Title: At3g02320 tRNA (guanine(26)-N(2))-dimethyltransferase 2 in Arabidopsis thaliana [Q9SRU7]

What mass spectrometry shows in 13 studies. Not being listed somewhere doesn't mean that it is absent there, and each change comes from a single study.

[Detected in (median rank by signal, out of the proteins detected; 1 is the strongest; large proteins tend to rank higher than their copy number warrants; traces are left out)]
  root [#2500 of 7100 (4 studies, 2000 to 2600)]
  seedling [#3400 of 6100 (1 study)]
  seed [#5200 of 7800 (1 study)]

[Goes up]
  seeds of Arabidopsis thaliana accession Col-0; imbibed (48 h) vs after-ripened seeds, monosomal fraction: 3.8x (n=3)
  whole seedlings of Arabidopsis thaliana Col-0 grown 3 days in the dark; 72 h white light vs 0 h (etiolated): 1.9x (n=3)
  whole seedlings of Arabidopsis thaliana Col-0 grown 3 days in the dark; 96 h white light vs 0 h (etiolated): 2.2x (n=3)
  seedlings of Arabidopsis thaliana Col-0; 150 mM NaCl for 2 days vs untreated, in Col-0: 1.6x (n=3)

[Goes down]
  seeds of Arabidopsis thaliana accession Cvi-0 vs seeds of Arabidopsis thaliana accession Col-0; Cvi-0 vs Col-0, imbibed seeds, monosomal fraction: 2.4x (n=3)
  Arabidopsis thaliana plants; carbon starvation vs control with carbon, in atg5 knockout: 3.3x (n=4)
  Arabidopsis thaliana plants; nitrogen starvation vs control with nitrogen, in atg5 knockout: 2.3x (n=4)
  Arabidopsis thaliana plants; carbon starvation vs control with carbon, in atg7 knockout: 2.7x (n=4)
  Arabidopsis thaliana plants; carbon starvation vs control with carbon, in atg8 nine-gene mutant: 3.2x (n=4)

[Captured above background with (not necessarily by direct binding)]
  pull-downs with beads from nucleoplasmic protein extract of Arabidopsis thaliana; AtGRP7 RNA-bait pull-down vs empty beads: 3x (n=4)
  streptavidin pull-downs from biotin-treated 7-day-old Arabidopsis thaliana seedlings; GBPL3-TurboID-3HA pull-down vs wild-type control pull-down: quantified only in GBPL3 bait (n=2)
  streptavidin pull-downs from one-week-old Arabidopsis thaliana seedlings; CRWN3-TurboID pull-down vs wild-type control: quantified only in CRWN3 bait (n=3)